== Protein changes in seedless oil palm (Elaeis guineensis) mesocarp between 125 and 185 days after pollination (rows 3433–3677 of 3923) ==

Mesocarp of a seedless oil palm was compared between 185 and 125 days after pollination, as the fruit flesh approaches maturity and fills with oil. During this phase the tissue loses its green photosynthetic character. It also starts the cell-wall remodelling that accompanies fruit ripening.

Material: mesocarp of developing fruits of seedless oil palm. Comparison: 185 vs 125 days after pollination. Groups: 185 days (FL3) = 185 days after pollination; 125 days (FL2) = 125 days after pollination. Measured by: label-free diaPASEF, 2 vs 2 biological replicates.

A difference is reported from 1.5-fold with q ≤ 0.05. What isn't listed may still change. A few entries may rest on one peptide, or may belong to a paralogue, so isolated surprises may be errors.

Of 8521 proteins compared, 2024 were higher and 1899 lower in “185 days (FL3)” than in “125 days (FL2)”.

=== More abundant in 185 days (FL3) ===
ncbi_105057419 (XP_010938324.2 UDP-glycosyltransferase 91C1): 1.7x, 2/2 agree; ncbi_105046460 (XP_010923358.1 importin-5): 1.7x, 2/2 agree; ncbi_105032664 (XP_010905473.2 putative polyol transporter 1): 1.7x, 2/2 agree; ncbi_105044072 (XP_010920170.1 trans-resveratrol di-O-methyltransferase): 1.7x, 2/2 agree; ncbi_105045596 (XP_010922247.1 pheophytinase, chloroplastic): 1.7x, 2/2 agree; ncbi_105057736 (XP_010938732.1 UPF0481 protein At3g47200-like): 1.7x, 2/2 agree; ncbi_105046676 (XP_010923637.1 UDP-arabinopyranose mutase 1): 1.7x, 2/2 agree; ncbi_105041055 (XP_010916147.1 ERAD-associated E3 ubiquitin-protein ligase component HRD3): 1.7x, 2/2 agree.
ncbi_105047329 (XP_010924517.1 O-acyltransferase WSD1 isoform X1): 1.7x, 2/2 agree; ncbi_105055377 (XP_010935461.1 eukaryotic initiation factor 4A-3): 1.7x, 2/2 agree; ncbi_105048839 (XP_010926612.1 mRNA-capping enzyme isoform X1): 1.7x, 2/2 agree; ncbi_105053375 (XP_010932802.1 probable D-2-hydroxyglutarate dehydrogenase, mitochondrial isoform X1): 1.7x, 2/2 agree; ncbi_105033668 (XP_019702288.1 monosaccharide-sensing protein 2 isoform X1): 1.7x, 2/2 agree; ncbi_105038943 (XP_010913177.1 glycerophosphodiester phosphodiesterase GDPDL3 isoform X1): 1.7x, 2/2 agree; ncbi_105052762 (XP_029122746.1 LOW QUALITY PROTEIN: pollen-specific leucine-rich repeat extensin-like protein 1): 1.7x, 2/2 agree; ncbi_105059134 (XP_010940653.1 actin-related protein 2/3 complex subunit 1B): 1.7x, 2/2 agree.
ncbi_105039074 (XP_010913366.1 ubiquitin-like domain-containing protein CIP73, partial): 1.6x, 2/2 agree; ncbi_105050026 (XP_010928169.1 uncharacterized protein LOC105050026 isoform X1): 1.6x, 2/2 agree; ncbi_105052011 (XP_010930991.1 VAMP-like protein YKT61): 1.6x, 2/2 agree; ncbi_105053946 (XP_010933594.1 GTP-binding protein YPTM2 isoform X1): 1.6x, 2/2 agree; ncbi_105036806 (XP_010910845.1 transmembrane 9 superfamily member 1): 1.6x, 2/2 agree; ncbi_105047615 (XP_010924915.1 transcription factor bHLH13-like): 1.6x, 2/2 agree; ncbi_105045000 (XP_010921442.1 probable enoyl-CoA hydratase 1, peroxisomal): 1.6x, 2/2 agree; ncbi_105048669 (XP_010926361.1 AP-4 complex subunit mu): 1.6x, 2/2 agree.
ncbi_105050883 (XP_010929397.1 uncharacterized protein LOC105050883): 1.6x, 2/2 agree; ncbi_105056118 (XP_010936495.1 probable arabinosyltransferase ARAD1): 1.6x, 2/2 agree; ncbi_105035090 (XP_010908801.1 signal recognition particle receptor subunit alpha): 1.6x, 2/2 agree; ncbi_105048602 (XP_010926256.1 carboxyl-terminal-processing peptidase 1, chloroplastic isoform X1): 1.6x, 2/2 agree; ncbi_105041550 (XP_010916801.2 dynamin-related protein 4C-like): 1.6x, 2/2 agree; ncbi_105033840 (XP_010907079.1 acyltransferase-like protein At1g54570, chloroplastic isoform X1): 1.6x, 2/2 agree; ncbi_105045664 (XP_010922329.1 glucan endo-1,3-beta-glucosidase): 1.6x, 2/2 agree; ncbi_105038726 (XP_010912891.1 26S proteasome non-ATPase regulatory subunit 6): 1.6x, 2/2 agree.
ncbi_105035295 (XP_010909122.1 starch synthase 3, chloroplastic/amyloplastic): 1.6x, 2/2 agree; ncbi_105050551 (XP_019707886.1 uncharacterized protein LOC105050551 isoform X1): 1.6x, 2/2 agree; ncbi_105039780 (XP_010914349.1 probable indole-3-acetic acid-amido synthetase GH3.6): 1.6x, 2/2 agree; ncbi_105060570 (XP_010942643.1 phosphoribosylaminoimidazole-succinocarboxamide synthase, chloroplastic isoform X1): 1.6x, 2/2 agree; ncbi_105040388 (XP_010915193.1 mitogen-activated protein kinase kinase 2 isoform X1): 1.6x, 2/2 agree; ncbi_105038620 (XP_010912785.1 uncharacterized protein LOC105038620): 1.6x, 2/2 agree; ncbi_105035708 (XP_010909673.1 E3 ubiquitin-protein ligase ORTHRUS 2): 1.6x, 2/2 agree; ncbi_109504923 (XP_019701953.1 uncharacterized protein LOC109504923): 1.6x, 2/2 agree.
ncbi_105040914 (XP_010915965.1 exportin-2): 1.6x, 2/2 agree; ncbi_105038874 (XP_010913093.1 serine hydroxymethyltransferase 4): 1.6x, 2/2 agree; ncbi_109505728 (XP_019705405.1 mitochondrial import receptor subunit TOM9-2): 1.6x, 2/2 agree; ncbi_105050474 (XP_010928809.1 citrate synthase, mitochondrial): 1.6x, 2/2 agree; ncbi_105057590 (XP_010938541.1 coatomer subunit epsilon-1): 1.6x, 2/2 agree; ncbi_105054966 (XP_010934935.1 probable polygalacturonase): 1.6x, 2/2 agree; ncbi_105049454 (XP_010927400.1 polypyrimidine tract-binding protein homolog 3): 1.6x, 2/2 agree; ncbi_105035312 (XP_010909145.1 probable membrane-associated 30 kDa protein, chloroplastic): 1.6x, 2/2 agree.
ncbi_105056201 (XP_010936617.1 heterogeneous nuclear ribonucleoprotein 1): 1.6x, 2/2 agree; ncbi_105037328 (XP_010911309.1 acyl transferase 5): 1.6x, 2/2 agree; ncbi_105053622 (XP_010933175.1 conserved oligomeric Golgi complex subunit 1 isoform X1): 1.6x, 2/2 agree; ncbi_105044468 (XP_010920685.1 2-oxoglutarate dehydrogenase, mitochondrial): 1.6x, 2/2 agree; ncbi_105049778 (XP_010927827.1 LOW QUALITY PROTEIN: adenylate kinase, chloroplastic): 1.6x, 2/2 agree; ncbi_105051314 (XP_019708176.1 protein RETICULATA-RELATED 1, chloroplastic): 1.6x, 2/2 agree; ncbi_105044088 (XP_010920187.1 eukaryotic translation initiation factor 4B3): 1.6x, 2/2 agree; ncbi_105034185 (XP_010907542.1 guanosine nucleotide diphosphate dissociation inhibitor 2 isoform X1): 1.6x, 2/2 agree.
ncbi_109504893 (XP_029116794.1 cell division topological specificity factor homolog, chloroplastic isoform X1): 1.6x, 2/2 agree; ncbi_105055567 (XP_010935712.1 U-box domain-containing protein 12 isoform X1): 1.6x, 2/2 agree; ncbi_105054164 (XP_010933911.1 phospholipase D gamma 1): 1.6x, 2/2 agree; ncbi_105055493 (XP_010935634.1 protein ABCI7, chloroplastic): 1.6x, 2/2 agree; ncbi_105056244 (XP_010936681.1 vacuolar protein sorting-associated protein 45 homolog): 1.6x, 2/2 agree; ncbi_105045461 (XP_010922045.1 proteasome adapter and scaffold protein ECM29 isoform X1): 1.6x, 2/2 agree; ncbi_105036591 (XP_010910647.1 amidophosphoribosyltransferase, chloroplastic-like): 1.6x, 2/2 agree; ncbi_105043728 (XP_010919697.1 LOW QUALITY PROTEIN: 3-isopropylmalate dehydratase small subunit 3-like): 1.6x, 2/2 agree.
ncbi_105061160 (XP_010943422.1 uncharacterized protein At1g32220, chloroplastic): 1.6x, 2/2 agree; ncbi_105054796 (XP_010934692.1 ATP-dependent Clp protease proteolytic subunit-related protein 2, chloroplastic isoform X1): 1.6x, 2/2 agree; ncbi_105056255 (XP_010936692.1 uncharacterized protein LOC105056255): 1.6x, 2/2 agree; ncbi_105035506 (XP_010909381.1 uncharacterized protein LOC105035506): 1.6x, 2/2 agree; ncbi_105052117 (XP_010931127.1 protein transport protein SEC24 isoform X1): 1.6x, 2/2 agree; ncbi_105035255 (XP_010909061.1 TBC1 domain family member 22B isoform X2): 1.6x, 2/2 agree; ncbi_105058326 (XP_010939510.1 3-oxoacyl-[acyl-carrier-protein] synthase III, chloroplastic): 1.6x, 2/2 agree; ncbi_105045117 (XP_019706499.1 ATP-dependent Clp protease proteolytic subunit 5, chloroplastic): 1.6x, 2/2 agree.
ncbi_105057520 (XP_010938472.1 PITH domain-containing protein At3g04780): 1.6x, 2/2 agree; ncbi_105037940 (XP_010911877.1 subtilisin-like protease SBT3.9): 1.6x, 2/2 agree; ncbi_105037223 (XP_010911246.1 vacuolar-processing enzyme): 1.6x, 2/2 agree; ncbi_105041626 (XP_010916892.1 RNA helicase aquarius): 1.6x, 2/2 agree; ncbi_105043673 (XP_010919617.1 cell number regulator 6): 1.6x, 2/2 agree; ncbi_105044120 (XP_010920215.1 transcription factor bHLH121): 1.6x, 2/2 agree; ncbi_105040303 (XP_010915075.1 dehydrogenase/reductase SDR family member 12): 1.6x, 2/2 agree; ncbi_105042572 (XP_010918160.1 UDP-glucose 4-epimerase GEPI48): 1.6x, 2/2 agree.
ncbi_105060752 (XP_010942886.1 coiled-coil domain-containing protein 22): 1.6x, 2/2 agree; ncbi_105033484 (XP_010906615.1 BAG family molecular chaperone regulator 7): 1.6x, 2/2 agree; ncbi_105052493 (XP_010931624.2 dephospho-CoA kinase isoform X1): 1.6x, 2/2 agree; ncbi_105055771 (XP_010936050.1 alcohol dehydrogenase class-3): 1.6x, 2/2 agree; ncbi_105043758 (XP_010919746.1 uncharacterized protein LOC105043758 isoform X1): 1.6x, 2/2 agree; ncbi_105060672 (XP_010942771.1 coatomer subunit gamma-2): 1.6x, 2/2 agree; ncbi_105056462 (XP_010936971.1 polyadenylate-binding protein-interacting protein 3 isoform X1): 1.6x, 2/2 agree; ncbi_105042091 (XP_010917488.1 mitochondrial pyruvate carrier 1 isoform X1): 1.6x, 2/2 agree.
ncbi_105044863 (XP_010921207.1 uncharacterized protein LOC105044863 isoform X2): 1.6x, 2/2 agree; ncbi_105054951 (XP_010934914.1 caffeic acid 3-O-methyltransferase): 1.6x, 2/2 agree; ncbi_105059658 (XP_010941340.2 uncharacterized protein LOC105059658): 1.6x, 2/2 agree; ncbi_105053797 (XP_010933389.1 ADP-ribosylation factor isoform X1): 1.6x, 2/2 agree; ncbi_105060600 (XP_010942687.1 armadillo repeat-containing protein 6): 1.6x, 2/2 agree; ncbi_105055433 (XP_010935542.1 dolichyl-diphosphooligosaccharide--protein glycosyltransferase subunit STT3B): 1.6x, 2/2 agree; ncbi_105038554 (XP_010912701.1 ras-related protein RABA2a): 1.6x, 2/2 agree; ncbi_105033367 (XP_010906440.1 thaumatin-like protein): 1.6x, 2/2 agree.
ncbi_105038658 (XP_010912835.1 argininosuccinate synthase, chloroplastic): 1.6x, 2/2 agree; ncbi_105050502 (XP_010928857.1 elongation factor 1-gamma 2): 1.6x, 2/2 agree; ncbi_105045703 (XP_010922371.1 UDP-glucuronic acid decarboxylase 6): 1.6x, 2/2 agree; ncbi_105041662 (XP_010916944.1 allene oxide cyclase, chloroplastic): 1.6x, 2/2 agree; ncbi_105032581 (XP_029116887.1 anthranilate synthase alpha subunit 1, chloroplastic isoform X1): 1.6x, 2/2 agree; ncbi_105037986 (XP_010911939.1 histone deacetylase 8): 1.6x, 2/2 agree; ncbi_105044681 (XP_010920972.1 nitrilase-like protein 2 isoform X1): 1.6x, 2/2 agree; ncbi_105032984 (XP_010905896.1 paladin isoform X1): 1.6x, 2/2 agree.
ncbi_105041934 (XP_010917311.1 ras-related protein Rab11D): 1.6x, 2/2 agree; ncbi_105059555 (XP_010941185.1 stomatin-like protein 2, mitochondrial): 1.6x, 2/2 agree; ncbi_105043987 (XP_029120042.1 ruBisCO large subunit-binding protein subunit beta, chloroplastic isoform X1): 1.6x, 2/2 agree; ncbi_105042873 (XP_010918525.1 NAD-dependent malic enzyme 59 kDa isoform, mitochondrial): 1.6x, 2/2 agree; ncbi_105037359 (XP_010911332.2 26S proteasome non-ATPase regulatory subunit 2 homolog A-like, partial): 1.6x, 2/2 agree; ncbi_105051503 (XP_010930290.1 proteasome subunit beta type-7-B): 1.6x, 2/2 agree; ncbi_105052330 (XP_010931404.1 uncharacterized protein LOC105052330): 1.6x, 2/2 agree; ncbi_105054407 (XP_010934198.1 conserved oligomeric Golgi complex subunit 4): 1.6x, 2/2 agree.
ncbi_105037851 (XP_010911767.1 acyl-coenzyme A thioesterase 13): 1.6x, 2/2 agree; ncbi_105032477 (XP_010905235.1 dehydrin DHN1): 1.6x, 2/2 agree; ncbi_105057937 (XP_010938962.1 mitochondrial outer membrane protein porin 5): 1.6x, 2/2 agree; ncbi_105056858 (XP_029123863.1 putative pentatricopeptide repeat-containing protein At2g01510): 1.6x, 2/2 agree; ncbi_105038005 (XP_029117484.1 actin-3-like isoform X1): 1.6x, 2/2 agree; ncbi_105044231 (XP_010920357.1 succinate--CoA ligase): 1.6x, 2/2 agree; ncbi_105059784 (XP_010941522.1 translation initiation factor IF-2, chloroplastic): 1.6x, 2/2 agree; ncbi_105045842 (XP_010922566.1 internal alternative NAD(P)H-ubiquinone oxidoreductase A2, mitochondrial): 1.6x, 2/2 agree.
ncbi_105052319 (XP_010931397.1 uncharacterized protein LOC105052319): 1.6x, 2/2 agree; ncbi_105032471 (XP_010905226.1 thiosulfate sulfurtransferase 16, chloroplastic isoform X1): 1.6x, 2/2 agree.

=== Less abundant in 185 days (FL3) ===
ncbi_105042437 (XP_010917955.2 LOW QUALITY PROTEIN: putative phosphatidylglycerol/phosphatidylinositol transfer protein DDB_G0278295): 1.6x, 2/2 agree; ncbi_105051026 (XP_010929589.1 glutamate-1-semialdehyde 2,1-aminomutase, chloroplastic): 1.6x, 2/2 agree; ncbi_105049843 (XP_019707906.1 LOW QUALITY PROTEIN: formin-like protein 1): 1.6x, 2/2 agree; ncbi_105033958 (XP_010907245.1 ubiquitin-conjugating enzyme E2 variant 1C): 1.6x, 2/2 agree; ncbi_105038598 (XP_019704194.1 2-alkenal reductase (NADP(+)-dependent)): 1.6x, 2/2 agree; ncbi_105032490 (XP_010905246.1 endo-1,3): 1.6x, 2/2 agree; ncbi_105053842 (XP_010933455.1 uncharacterized protein LOC105053842): 1.6x, 2/2 agree; ncbi_105056099 (XP_010936482.1 probable small nuclear ribonucleoprotein G): 1.6x, 2/2 agree; ncbi_105048849 (XP_029121500.1 MAP3K epsilon protein kinase 1 isoform X1): 1.6x, 2/2 agree; ncbi_105055974 (XP_010936319.1 pentatricopeptide repeat-containing protein At1g26460, mitochondrial): 1.6x, 2/2 agree; ncbi_105048848 (XP_010926628.1 eukaryotic translation initiation factor 3 subunit D): 1.6x, 2/2 agree; ncbi_105043585 (XP_010919462.1 hsp70-Hsp90 organizing protein): 1.6x, 2/2 agree; ncbi_105049542 (XP_010927519.1 uncharacterized protein At2g39795, mitochondrial): 1.6x, 2/2 agree; ncbi_105040491 (XP_010915345.1 40S ribosomal protein S24-1): 1.6x, 2/2 agree; ncbi_105044672 (XP_029120274.1 uncharacterized protein YKR070W isoform X1): 1.6x, 2/2 agree; ncbi_105051024 (XP_010929587.1 uncharacterized protein LOC105051024): 1.6x, 2/2 agree; ncbi_105059551 (XP_010941181.1 protein NTM1-like 9): 1.6x, 2/2 agree; ncbi_105052732 (XP_010931957.1 UPF0613 protein PB24D3.06c isoform X1): 1.6x, 2/2 agree; ncbi_105048003 (XP_019707370.1 xaa-Pro dipeptidase): 1.6x, 2/2 agree; ncbi_105051557 (XP_019708216.1 NADH dehydrogenase [ubiquinone] 1 beta subcomplex subunit 3-A): 1.6x, 2/2 agree.
ncbi_105049340 (XP_010927264.1 zinc finger CCCH domain-containing protein 40): 1.6x, 2/2 agree; ncbi_105042824 (XP_010918464.1 ferredoxin-thioredoxin reductase, variable chain): 1.6x, 2/2 agree; ncbi_105039133 (XP_010913452.1 plant UBX domain-containing protein 4 isoform X1): 1.6x, 2/2 agree; ncbi_105045457 (XP_010922039.1 tubulin beta-5 chain): 1.6x, 2/2 agree; ncbi_105034707 (XP_010908263.1 membrane steroid-binding protein 2): 1.6x, 2/2 agree; ncbi_105057008 (XP_010937730.1 nudix hydrolase 9 isoform X1): 1.6x, 2/2 agree; ncbi_105046811 (XP_010923835.1 uncharacterized protein LOC105046811): 1.6x, 2/2 agree; ncbi_105032018 (XP_010904640.1 DEAD-box ATP-dependent RNA helicase 53): 1.6x, 2/2 agree; ncbi_105052431 (XP_010931534.1 gamma carbonic anhydrase 1, mitochondrial): 1.6x, 2/2 agree; ncbi_105048706 (XP_010926423.3 smoothelin-like): 1.6x, 2/2 agree; ncbi_105059623 (XP_010941300.2 protein WHAT'S THIS FACTOR 9, mitochondrial): 1.6x, 2/2 agree; ncbi_105047699 (XP_010925050.1 uncharacterized protein LOC105047699 isoform X1): 1.6x, 2/2 agree; ncbi_105056081 (XP_010936457.1 protein SPIRAL1-like 3): 1.6x, 2/2 agree; ncbi_105034727 (XP_010908286.2 translation initiation factor eIF-2B subunit delta): 1.6x, 2/2 agree; ncbi_105041340 (XP_010916575.1 dr1-associated corepressor isoform X1): 1.6x, 2/2 agree; ncbi_105054205 (XP_010933968.2 AAA-ATPase ASD, mitochondrial isoform X1): 1.6x, 2/2 agree; ncbi_105046248 (XP_010923082.1 nuclear pore complex protein NUP62 isoform X1): 1.6x, 2/2 agree; ncbi_105043238 (XP_010919010.1 40S ribosomal protein S17): 1.6x, 2/2 agree; ncbi_105050127 (XP_010928322.1 protein SMG7): 1.6x, 2/2 agree; ncbi_105041860 (XP_010917225.1 oryzain gamma chain): 1.6x, 2/2 agree.
ncbi_105044848 (XP_010921185.1 thioredoxin H4-1): 1.6x, 2/2 agree; ncbi_105039892 (XP_010914507.1 probable polygalacturonase): 1.6x, 2/2 agree; ncbi_105044036 (XP_010920113.1 glycerate dehydrogenase): 1.6x, 2/2 agree; ncbi_105059589 (XP_010941242.1 iron-sulfur cluster co-chaperone protein HscB homolog isoform X1): 1.6x, 2/2 agree; ncbi_105050847 (XP_010929331.1 serrate RNA effector molecule): 1.6x, 2/2 agree; ncbi_105055709 (XP_010935952.1 GDP-mannose 3,5-epimerase 2): 1.6x, 2/2 agree; ncbi_105034138 (XP_029117345.1 uncharacterized protein LOC105034138 isoform X1): 1.6x, 2/2 agree; ncbi_105047685 (XP_029121150.1 beta-galactosidase 8 isoform X1): 1.6x, 2/2 agree; ncbi_105054441 (XP_010934247.1 eukaryotic translation initiation factor): 1.6x, 2/2 agree; ncbi_105045131 (XP_010921588.1 protein TPR1 isoform X1): 1.6x, 2/2 agree; ncbi_105055985 (XP_010936334.1 plant intracellular Ras-group-related LRR protein 7 isoform X1): 1.6x, 2/2 agree; ncbi_105055949 (XP_010936399.1 uncharacterized protein LOC105055949 isoform X1): 1.6x, 2/2 agree; ncbi_105043763 (XP_010919753.1 peptide methionine sulfoxide reductase A1): 1.6x, 2/2 agree; ncbi_105046882 (XP_010923930.1 protein LHCP TRANSLOCATION DEFECT): 1.6x, 2/2 agree; ncbi_105033443 (XP_010906564.1 PI-PLC X domain-containing protein At5g67130): 1.6x, 2/2 agree; ncbi_105054054 (XP_010933750.2 uncharacterized protein LOC105054054): 1.6x, 2/2 agree; ncbi_105038382 (XP_010912477.1 long chain acyl-CoA synthetase 9, chloroplastic): 1.6x, 2/2 agree; ncbi_105057630 (XP_010938591.1 uridine 5'-monophosphate synthase): 1.6x, 2/2 agree; ncbi_105032769 (XP_010905630.1 upstream activation factor subunit spp27 isoform X1): 1.6x, 2/2 agree; ncbi_105048055 (XP_010925544.1 40S ribosomal protein S24-1): 1.6x, 2/2 agree.
ncbi_105036793 (XP_019703249.1 pectinesterase): 1.6x, 2/2 agree; ncbi_105058875 (XP_010940236.1 callose synthase 3): 1.6x, 2/2 agree; ncbi_105059047 (XP_010940492.1 probable aquaporin PIP1-2): 1.6x, 2/2 agree; ncbi_105034299 (XP_010907694.1 LOW QUALITY PROTEIN: fructokinase-1-like): 1.6x, 2/2 agree; ncbi_105057768 (XP_010938761.1 DUF21 domain-containing protein At4g14240): 1.6x, 2/2 agree; ncbi_105045484 (XP_010922081.1 peptidyl-prolyl cis-trans isomerase CYP22 isoform X1): 1.6x, 2/2 agree; ncbi_105053558 (XP_010933069.1 uncharacterized protein LOC105053558): 1.6x, 2/2 agree; ncbi_105046045 (XP_010922832.1 bifunctional bis(5'-adenosyl)-triphosphatase/adenylylsulfatase FHIT): 1.6x, 2/2 agree; ncbi_105061179 (XP_029116566.1 choline-phosphate cytidylyltransferase 2 isoform X1): 1.6x, 2/2 agree; ncbi_105052894 (XP_010932175.1 WEB family protein At5g55860): 1.6x, 2/2 agree; ncbi_105034963 (XP_010908624.1 uncharacterized protein LOC105034963 isoform X1): 1.6x, 2/2 agree; ncbi_105056903 (XP_010937571.1 serine/arginine repetitive matrix protein 1): 1.6x, 2/2 agree; ncbi_105059513 (XP_010941137.1 vesicle-associated protein 1-2): 1.6x, 2/2 agree; ncbi_105033550 (XP_010904648.1 protein LSD1 isoform X2): 1.6x, 2/2 agree; ncbi_105040477 (XP_010915325.1 uncharacterized protein LOC105040477): 1.6x, 2/2 agree; ncbi_105052608 (XP_029122720.1 probable prefoldin subunit 3 isoform X1): 1.6x, 2/2 agree; ncbi_105060972 (XP_010943181.1 splicing factor U2af large subunit B isoform X1): 1.6x, 2/2 agree; ncbi_105039365 (XP_010913808.1 glucan endo-1,3-beta-glucosidase 6): 1.6x, 2/2 agree; ncbi_105032168 (XP_010904837.1 serine/arginine-rich SC35-like splicing factor SCL28): 1.6x, 2/2 agree; ncbi_105057219 (XP_010938033.1 eukaryotic translation initiation factor 2 subunit beta): 1.6x, 2/2 agree.
ncbi_105045067 (XP_010921529.1 protein SHORT ROOT IN SALT MEDIUM 1): 1.6x, 2/2 agree; ncbi_105045793 (XP_010922498.1 L-ascorbate peroxidase, cytosolic): 1.6x, 2/2 agree; ncbi_105059170 (XP_010940697.1 exosome complex component CSL4 isoform X1): 1.6x, 2/2 agree; ncbi_105059095 (XP_010940596.1 peptidyl-prolyl cis-trans isomerase CYP19-3): 1.6x, 2/2 agree; ncbi_105056638 (XP_010937204.1 peptidyl-prolyl cis-trans isomerase NIMA-interacting 4): 1.6x, 2/2 agree; ncbi_105053361 (XP_010932768.1 serine/threonine-protein kinase EDR1): 1.6x, 2/2 agree; ncbi_105050980 (XP_010929516.1 calnexin homolog): 1.6x, 2/2 agree; ncbi_105055203 (XP_010935259.1 AUGMIN subunit 4 isoform X1): 1.6x, 2/2 agree; ncbi_105040898 (XP_010915947.1 uncharacterized protein LOC105040898): 1.6x, 2/2 agree; ncbi_105054574 (XP_010934410.2 uncharacterized protein LOC105054574 isoform X1): 1.6x, 2/2 agree; ncbi_105041050 (XP_010916177.1 probable inactive receptor kinase At2g26730): 1.6x, 2/2 agree; ncbi_105048122 (XP_010925628.1 multiprotein-bridging factor 1b): 1.6x, 2/2 agree; ncbi_105060272 (XP_010942217.1 protein FLX-like 2 isoform X1): 1.6x, 2/2 agree; ncbi_105056561 (XP_010937086.1 ran guanine nucleotide release factor isoform X1): 1.6x, 2/2 agree; ncbi_105059954 (XP_010941799.1 uncharacterized protein LOC105059954 isoform X1): 1.6x, 2/2 agree; ncbi_105056546 (XP_029123806.1 binding partner of ACD11 1 isoform X1): 1.6x, 2/2 agree; ncbi_105060456 (XP_010942476.1 probable prefoldin subunit 5): 1.6x, 2/2 agree; ncbi_105037954 (XP_010911901.1 RNA cytidine acetyltransferase 1 isoform X1): 1.6x, 2/2 agree; ncbi_105052661 (XP_010931860.1 50S ribosomal protein L24, chloroplastic isoform X1): 1.6x, 2/2 agree; ncbi_105050006 (XP_010928148.1 transcription initiation factor IIF subunit alpha): 1.6x, 2/2 agree.
ncbi_105035206 (XP_010908968.1 protein MET1, chloroplastic): 1.6x, 2/2 agree; ncbi_105042355 (XP_010917830.1 uncharacterized protein LOC105042355): 1.6x, 2/2 agree; ncbi_105042009 (XP_010917408.1 KH domain-containing protein At4g18375): 1.6x, 2/2 agree; ncbi_105043631 (XP_010919545.1 ATP-dependent zinc metalloprotease FTSH 2, chloroplastic): 1.6x, 2/2 agree; ncbi_105047262 (XP_010924412.1 dnaJ homolog subfamily B member 13): 1.6x, 2/2 agree; ncbi_105052660 (XP_010931859.1 lactoylglutathione lyase): 1.6x, 2/2 agree; ncbi_105040902 (XP_010915955.1 CLP protease regulatory subunit CLPX1, mitochondrial isoform X1): 1.5x, 2/2 agree; ncbi_105056456 (XP_010936963.1 40S ribosomal protein S3-3): 1.5x, 2/2 agree; ncbi_105041082 (XP_029119205.1 probable serine/threonine protein kinase IREH1 isoform X1): 1.5x, 2/2 agree; ncbi_105035258 (XP_010909062.1 tubulin beta-1 chain): 1.5x, 2/2 agree; ncbi_105059777 (XP_019711173.1 E3 ubiquitin-protein ligase UPL6 isoform X1): 1.5x, 2/2 agree; ncbi_105039451 (XP_010913902.1 zinc finger CCCH domain-containing protein 31): 1.5x, 2/2 agree; ncbi_105056542 (XP_010937064.1 pentatricopeptide repeat-containing protein At4g32450, mitochondrial isoform X1): 1.5x, 2/2 agree; ncbi_105059284 (XP_010940828.1 3-dehydrosphinganine reductase TSC10A): 1.5x, 2/2 agree; ncbi_105056182 (XP_010936595.1 enoyl-[acyl-carrier-protein] reductase, mitochondrial): 1.5x, 2/2 agree; ncbi_105060449 (XP_010942467.1 SUMO-activating enzyme subunit 2 isoform X1): 1.5x, 2/2 agree; ncbi_105045399 (XP_010921967.1 protein MAEA homolog): 1.5x, 2/2 agree; ncbi_105047197 (XP_010924318.2 uncharacterized protein LOC105047197 isoform X1): 1.5x, 2/2 agree; ncbi_105043035 (XP_010918744.1 uncharacterized protein LOC105043035): 1.5x, 2/2 agree; ncbi_105039547 (XP_010914035.1 protein TSS): 1.5x, 2/2 agree.
ncbi_105057460 (XP_010938377.1 malignant T-cell-amplified sequence 1 homolog): 1.5x, 2/2 agree; ncbi_105052664 (XP_010931866.1 uncharacterized protein LOC105052664): 1.5x, 2/2 agree; ncbi_105050624 (XP_010929014.1 sufE-like protein 1, chloroplastic/mitochondrial): 1.5x, 2/2 agree.